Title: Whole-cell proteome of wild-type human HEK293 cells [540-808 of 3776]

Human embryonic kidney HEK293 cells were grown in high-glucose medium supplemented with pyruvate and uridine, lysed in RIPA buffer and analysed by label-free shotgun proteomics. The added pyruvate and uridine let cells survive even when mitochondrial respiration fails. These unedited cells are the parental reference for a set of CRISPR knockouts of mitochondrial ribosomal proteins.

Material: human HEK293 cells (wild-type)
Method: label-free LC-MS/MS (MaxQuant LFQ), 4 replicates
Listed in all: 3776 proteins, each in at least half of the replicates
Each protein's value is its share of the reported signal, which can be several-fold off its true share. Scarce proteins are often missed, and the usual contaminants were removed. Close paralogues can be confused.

KARS1, Lysine--tRNA ligase  0.032%
SF1, Splicing factor 1  0.032%
VARS1, Valine--tRNA ligase  0.032%
ADAR, Double-stranded RNA-specific adenosine deaminase  0.032%
RCN1, Reticulocalbin-1  0.032%
ANXA6, Annexin A6  0.032%
PSMD13, 26S proteasome non-ATPase regulatory subunit 13  0.032%
PSMA5, Proteasome subunit alpha type-5  0.032%
YARS1, Tyrosine--tRNA ligase, cytoplasmic  0.032%
THRAP3, Thyroid hormone receptor-associated protein 3  0.032%
DNMT1, DNA (cytosine-5)-methyltransferase 1  0.031%
RPL35A, Large ribosomal subunit protein eL33  0.031%
SEPTIN7, Septin-7  0.031%
WDR1, WD repeat-containing protein 1  0.031%
DLD, Dihydrolipoyl dehydrogenase, mitochondrial  0.031%
USP5, Ubiquitin carboxyl-terminal hydrolase 5  0.031%
CTSD, Cathepsin D  0.031%
AP2B1, AP-2 complex subunit beta  0.031%
CHORDC1, Cysteine and histidine-rich domain-containing protein 1  0.031%
PSMD6, 26S proteasome non-ATPase regulatory subunit 6  0.031%
C1QBP, Complement component 1 Q subcomponent-binding protein, mitochondrial  0.031%
STOML2, Stomatin-like protein 2, mitochondrial  0.031%
ACOT9, Acyl-coenzyme A thioesterase 9, mitochondrial  0.031%
BASP1, Brain acid soluble protein 1  0.031%
RBM39, RNA-binding protein 39  0.031%
ETFB, Electron transfer flavoprotein subunit beta  0.031%
SRSF6, Serine/arginine-rich splicing factor 6  0.031%
IPO4, Importin-4  0.03%
GSTO1, Glutathione S-transferase omega-1  0.03%
OTUB1, Ubiquitin thioesterase OTUB1  0.03%
COPB2, Coatomer subunit beta'  0.03%
MSH6, DNA mismatch repair protein Msh6  0.03%
ACTR1A, Alpha-centractin  0.03%
ATP5PD, ATP synthase peripheral stalk subunit d, mitochondrial  0.03%
KCTD12, BTB/POZ domain-containing protein KCTD12  0.03%
MDC1, Mediator of DNA damage checkpoint protein 1  0.03%
DCTN2, Dynactin subunit 2  0.03%
NARS1, Asparagine--tRNA ligase, cytoplasmic  0.03%
EIF3E, Eukaryotic translation initiation factor 3 subunit E  0.03%
PPP2CA, Serine/threonine-protein phosphatase 2A catalytic subunit alpha isoform  0.03%
U2AF1, Splicing factor U2AF 35 kDa subunit  0.03%
PDS5A, Sister chromatid cohesion protein PDS5 homolog A  0.03%
ARCN1, Coatomer subunit delta  0.03%
MTCH2, Mitochondrial carrier homolog 2  0.029%
TAF15, TATA-binding protein-associated factor 2N  0.029%
ACTR3, Actin-related protein 3  0.029%
PFKP, ATP-dependent 6-phosphofructokinase, platelet type  0.029%
MRPL12, Large ribosomal subunit protein bL12m  0.029%
PDCD5, Programmed cell death protein 5  0.029%
USP9X, Ubiquitin carboxyl-terminal hydrolase 9X  0.029%
SRP68, Signal recognition particle subunit SRP68  0.029%
SRRT, Serrate RNA effector molecule homolog  0.029%
AARS1, Alanine--tRNA ligase, cytoplasmic  0.029%
HYOU1, Hypoxia up-regulated protein 1  0.029%
OLA1, Obg-like ATPase 1  0.028%
ATAD3A, ATPase family AAA domain-containing protein 3A  0.028%
NME1, Nucleoside diphosphate kinase A  0.028%
GNL3, Guanine nucleotide-binding protein-like 3  0.028%
CLTA, Clathrin light chain A  0.028%
PDHB, Pyruvate dehydrogenase E1 component subunit beta, mitochondrial  0.028%
PFAS, Phosphoribosylformylglycinamidine synthase  0.028%
PSMC1, 26S proteasome regulatory subunit 4  0.028%
RALY, RNA-binding protein Raly  0.028%
HADHB, Trifunctional enzyme subunit beta, mitochondrial  0.028%
STAU1, Double-stranded RNA-binding protein Staufen homolog 1  0.028%
HDAC2, Histone deacetylase 2  0.028%
H1-10, Histone H1.10  0.028%
ERP44, Endoplasmic reticulum resident protein 44  0.028%
RPS29, Small ribosomal subunit protein uS14  0.027%
PSMB6, Proteasome subunit beta type-6  0.027%
MSH2, DNA mismatch repair protein Msh2  0.027%
COX5A, Cytochrome c oxidase subunit 5A, mitochondrial  0.027%
RAB1A, Ras-related protein Rab-1A  0.027%
MAT2A, S-adenosylmethionine synthase isoform type-2  0.027%
SRSF2, Serine/arginine-rich splicing factor 2  0.027%
CAPZB, F-actin-capping protein subunit beta  0.027%
UBE2N, Ubiquitin-conjugating enzyme E2 N  0.027%
TFAM, Transcription factor A, mitochondrial  0.027%
EIF3H, Eukaryotic translation initiation factor 3 subunit H  0.027%
LMAN1, Protein ERGIC-53  0.027%
DDX6, Probable ATP-dependent RNA helicase DDX6  0.027%
FH, Fumarate hydratase, mitochondrial  0.027%
RPS27, Small ribosomal subunit protein eS27  0.027%
DDOST, Dolichyl-diphosphooligosaccharide--protein glycosyltransferase 48 kDa subunit  0.027%
LARP1, La-related protein 1  0.027%
CAPZA1, F-actin-capping protein subunit alpha-1  0.026%
CYC1, Cytochrome c1, heme protein, mitochondrial  0.026%
DUT, Deoxyuridine 5'-triphosphate nucleotidohydrolase, mitochondrial  0.026%
PSAT1, Phosphoserine aminotransferase  0.026%
HK1, Hexokinase-1  0.026%
CORO1C, Coronin-1C  0.026%
FKBP3, Peptidyl-prolyl cis-trans isomerase FKBP3  0.026%
RPA1, Replication protein A 70 kDa DNA-binding subunit  0.026%
DKC1, H/ACA ribonucleoprotein complex subunit DKC1  0.026%
XRN2, 5'-3' exoribonuclease 2  0.026%
PSME3, Proteasome activator complex subunit 3  0.026%
RHOA, Transforming protein RhoA  0.026%
FARSB, Phenylalanine--tRNA ligase beta subunit  0.025%
NUP210, Nuclear pore membrane glycoprotein 210  0.025%
RAC1, Ras-related C3 botulinum toxin substrate 1  0.025%
RPS26, Small ribosomal subunit protein eS26  0.025%
SUMO2/SUMO3, Small ubiquitin-related modifier 2  0.025%
DYNLL1, Dynein light chain 1, cytoplasmic  0.025%
CSNK2A1/CSNK2A3, Casein kinase II subunit alpha  0.025%
CYCS, Cytochrome c  0.025%
SARS1, Serine--tRNA ligase, cytoplasmic  0.025%
DDX46, Probable ATP-dependent RNA helicase DDX46  0.025%
PYGL, Glycogen phosphorylase, liver form  0.025%
HDGF, Hepatoma-derived growth factor  0.025%
PSIP1, PC4 and SFRS1-interacting protein  0.025%
NUP50, Nuclear pore complex protein Nup50  0.025%
CNN3, Calponin-3  0.025%
GNB1, Guanine nucleotide-binding protein G(I)/G(S)/G(T) subunit beta-1  0.025%
ME2, NAD-dependent malic enzyme, mitochondrial  0.025%
TPM3, Tropomyosin alpha-3 chain  0.025%
NUDT21, Cleavage and polyadenylation specificity factor subunit 5  0.024%
NOLC1, Nucleolar and coiled-body phosphoprotein 1  0.024%
HSD17B12, Very-long-chain 3-oxoacyl-CoA reductase  0.024%
ENAH, Protein enabled homolog  0.024%
ERP29, Endoplasmic reticulum resident protein 29  0.024%
GARS1, Glycine--tRNA ligase  0.024%
UBE2V1, Ubiquitin-conjugating enzyme E2 variant 1  0.024%
SAR1A, Small COPII coat GTPase SAR1A  0.024%
ACTN1, Alpha-actinin-1  0.024%
RPL37A, Large ribosomal subunit protein eL43  0.024%
XPO5, Exportin-5  0.024%
PITRM1, Presequence protease, mitochondrial  0.024%
ALDH9A1, 4-trimethylaminobutyraldehyde dehydrogenase  0.024%
SMC4, Structural maintenance of chromosomes protein 4  0.024%
TUBB2B, Tubulin beta-2B chain  0.024%
COX4I1, Cytochrome c oxidase subunit 4 isoform 1, mitochondrial  0.023%
SCRIB, Protein scribble homolog  0.023%
PSMD7, 26S proteasome non-ATPase regulatory subunit 7  0.023%
UQCRH, Cytochrome b-c1 complex subunit 6, mitochondrial  0.023%
TOMM40, Mitochondrial import receptor subunit TOM40 homolog  0.023%
ELOC, Elongin-C  0.023%
GOT1, Aspartate aminotransferase, cytoplasmic  0.023%
ABCF1, ATP-binding cassette sub-family F member 1  0.023%
TMED10, Transmembrane emp24 domain-containing protein 10  0.023%
EIF5, Eukaryotic translation initiation factor 5  0.023%
ALDOC, Fructose-bisphosphate aldolase C  0.023%
ZNF326, DBIRD complex subunit ZNF326  0.023%
BAZ1B, Tyrosine-protein kinase BAZ1B  0.023%
RAB1B/RAB1C, Ras-related protein Rab-1B  0.023%
LUC7L3, Luc7-like protein 3  0.023%
EPHX1, Epoxide hydrolase 1  0.023%
VPS35, Vacuolar protein sorting-associated protein 35  0.022%
AIFM1, Apoptosis-inducing factor 1, mitochondrial  0.022%
MAP1B, Microtubule-associated protein 1B  0.022%
CBR1, Carbonyl reductase [NADPH] 1  0.022%
PSMA3, Proteasome subunit alpha type-3  0.022%
NUP93, Nuclear pore complex protein Nup93  0.022%
MT-CO2, Cytochrome c oxidase subunit 2  0.022%
MTA2, Metastasis-associated protein MTA2  0.022%
EPB41L2, Band 4.1-like protein 2  0.022%
SRP14, Signal recognition particle 14 kDa protein  0.022%
PDHA1, Pyruvate dehydrogenase E1 component subunit alpha, somatic form, mitochondrial  0.022%
HARS1, Histidine--tRNA ligase, cytoplasmic  0.022%
HSPA4L, Heat shock 70 kDa protein 4L  0.022%
NAA10, N-alpha-acetyltransferase 10  0.022%
DNM2, Dynamin-2  0.022%
CHTOP, Chromatin target of PRMT1 protein  0.022%
AIMP1, Aminoacyl tRNA synthase complex-interacting multifunctional protein 1  0.022%
SNRPE, Small nuclear ribonucleoprotein E  0.021%
EIF5B, Eukaryotic translation initiation factor 5B  0.021%
NUP133, Nuclear pore complex protein Nup133  0.021%
PRDX5, Peroxiredoxin-5, mitochondrial  0.021%
WARS1, Tryptophan--tRNA ligase, cytoplasmic  0.021%
AKR1B1, Aldo-keto reductase family 1 member B1  0.021%
DHX30, ATP-dependent RNA helicase DHX30  0.021%
SEPTIN9, Septin-9  0.021%
PNN, Pinin  0.021%
SNRNP40, U5 small nuclear ribonucleoprotein 40 kDa protein  0.021%
ACTL6A, Actin-like protein 6A  0.021%
DCTN1, Dynactin subunit 1  0.021%
PNP, Purine nucleoside phosphorylase  0.021%
MCMBP, Mini-chromosome maintenance complex-binding protein  0.021%
GLRX3, Glutaredoxin-3  0.021%
TCERG1, Transcription elongation regulator 1  0.021%
ATP1B3, Sodium/potassium-transporting ATPase subunit beta-3  0.021%
VDAC3, Non-selective voltage-gated ion channel VDAC3  0.021%
SNRPA1, U2 small nuclear ribonucleoprotein A'  0.021%
SKP1, S-phase kinase-associated protein 1  0.021%
CDK4, Cyclin-dependent kinase 4  0.021%
ZFR, Zinc finger RNA-binding protein  0.021%
DLAT, Dihydrolipoyllysine-residue acetyltransferase component of pyruvate dehydrogenase complex, mitochondrial  0.021%
BOLA2, BolA-like protein 2  0.021%
RAD50, DNA repair protein RAD50  0.021%
TUBB6, Tubulin beta-6 chain  0.02%
NUP153, Nuclear pore complex protein Nup153  0.02%
PPM1G, Protein phosphatase 1G  0.02%
MTREX, Exosome RNA helicase MTR4  0.02%
ADH5, Alcohol dehydrogenase class-3  0.02%
PRPS1, Ribose-phosphate pyrophosphokinase 1  0.02%
BANF1, Barrier-to-autointegration factor  0.02%
SEPTIN11, Septin-11  0.02%
SRM, Spermidine synthase  0.02%
CALU, Calumenin  0.02%
SMCHD1, Structural maintenance of chromosomes flexible hinge domain-containing protein 1  0.02%
YWHAH, 14-3-3 protein eta  0.02%
SRP72, Signal recognition particle subunit SRP72  0.02%
CCDC47, PAT complex subunit CCDC47  0.02%
UBE2I, SUMO-conjugating enzyme UBC9  0.02%
USP14, Ubiquitin carboxyl-terminal hydrolase 14  0.02%
LMAN2, Vesicular integral-membrane protein VIP36  0.02%
ADSS2, Adenylosuccinate synthetase isozyme 2  0.02%
LRRC47, Leucine-rich repeat-containing protein 47  0.02%
PES1, Pescadillo homolog  0.02%
NCAPD2, Condensin complex subunit 1  0.02%
SF3A2, Splicing factor 3A subunit 2  0.02%
RRS1, Ribosome biogenesis regulatory protein homolog  0.019%
UMPS, Uridine 5'-monophosphate synthase  0.019%
HEATR1, HEAT repeat-containing protein 1  0.019%
PSMD14, 26S proteasome non-ATPase regulatory subunit 14  0.019%
POP1, Ribonucleases P/MRP protein subunit POP1  0.019%
TFRC, Transferrin receptor protein 1  0.019%
DRG1, Developmentally-regulated GTP-binding protein 1  0.019%
BCCIP, BRCA2 and CDKN1A-interacting protein  0.019%
TTLL12, Tubulin--tyrosine ligase-like protein 12  0.019%
TYMS, Thymidylate synthase  0.019%
PSMB5, Proteasome subunit beta type-5  0.019%
SNW1, SNW domain-containing protein 1  0.019%
DNAJB1, DnaJ homolog subfamily B member 1  0.019%
KPNA6, Importin subunit alpha-7  0.019%
NDUFV1, NADH dehydrogenase [ubiquinone] flavoprotein 1, mitochondrial  0.019%
CTNNA1, Catenin alpha-1  0.019%
RAP1B/RAP1BL, Ras-related protein Rap-1b  0.019%
BSG, Basigin  0.019%
SEC61B, Protein transport protein Sec61 subunit beta  0.019%
RRBP1, Ribosome-binding protein 1  0.019%
RAB14, Ras-related protein Rab-14  0.019%
EBNA1BP2, Probable rRNA-processing protein EBP2  0.019%
RRP12, RRP12-like protein  0.019%
TMEM33, Transmembrane protein 33  0.019%
SLC25A11, Mitochondrial 2-oxoglutarate/malate carrier protein  0.018%
PRPF40A, Pre-mRNA-processing factor 40 homolog A  0.018%
RDX, Radixin  0.018%
RAE1, mRNA export factor RAE1  0.018%
PRMT5, Protein arginine N-methyltransferase 5  0.018%
MRE11, Double-strand break repair protein MRE11  0.018%
PSMD12, 26S proteasome non-ATPase regulatory subunit 12  0.018%
TPD52L2, Tumor protein D54  0.018%
SMU1, WD40 repeat-containing protein SMU1  0.018%
VAPA, Vesicle-associated membrane protein-associated protein A  0.018%
SEC23A, Protein transport protein Sec23A  0.018%
UBE2O, (E3-independent) E2 ubiquitin-conjugating enzyme  0.018%
NDUFS1, NADH-ubiquinone oxidoreductase 75 kDa subunit, mitochondrial  0.018%
DDX27, Probable ATP-dependent RNA helicase DDX27  0.018%
UBE2M, NEDD8-conjugating enzyme Ubc12  0.018%
AHSA1, Activator of 90 kDa heat shock protein ATPase homolog 1  0.018%
NNT, NAD(P) transhydrogenase, mitochondrial  0.018%
TOMM34, Mitochondrial import receptor subunit TOM34  0.018%
RAB5C, Ras-related protein Rab-5C  0.018%
DBN1, Drebrin  0.018%
PGLS, 6-phosphogluconolactonase  0.018%
ANP32E, Acidic leucine-rich nuclear phosphoprotein 32 family member E  0.018%
STUB1, E3 ubiquitin-protein ligase CHIP  0.018%
EIF2S2, Eukaryotic translation initiation factor 2 subunit 2  0.018%
PABPN1, Polyadenylate-binding protein 2  0.018%
PSMB2, Proteasome subunit beta type-2  0.018%
RTRAF, RNA transcription, translation and transport factor protein  0.018%
CMPK1, UMP-CMP kinase  0.018%
ASNS, Asparagine synthetase [glutamine-hydrolyzing]  0.018%
ITGB1, Integrin beta-1  0.018%
ETF1, Eukaryotic peptide chain release factor subunit 1  0.017%
TECR, Very-long-chain enoyl-CoA reductase  0.017%
PRRC2C, Protein PRRC2C  0.017%
TIMM44, Mitochondrial import inner membrane translocase subunit TIM44  0.017%
PSMB3, Proteasome subunit beta type-3  0.017%